Title: tuaG (Putative teichuronic acid biosynthesis glycosyltransferase TuaG), Bacillus subtilis

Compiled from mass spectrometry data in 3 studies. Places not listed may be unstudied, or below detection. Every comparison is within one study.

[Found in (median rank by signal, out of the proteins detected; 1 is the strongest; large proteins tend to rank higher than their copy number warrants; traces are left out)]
* spores  #850 of 1800 (1 study)

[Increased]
* 20 h vs 8 h of biofilm growth, in pellicle biofilm of Bacillus subtilis NCIB 3610: 20× (n=3)
* 32 h vs 8 h of biofilm growth, in pellicle biofilm of Bacillus subtilis NCIB 3610: 29× (n=3)
* moderate high-pressure superdormant spores vs initial dormant spores, in spores of Bacillus subtilis strain PS533: 1.6× (n=4)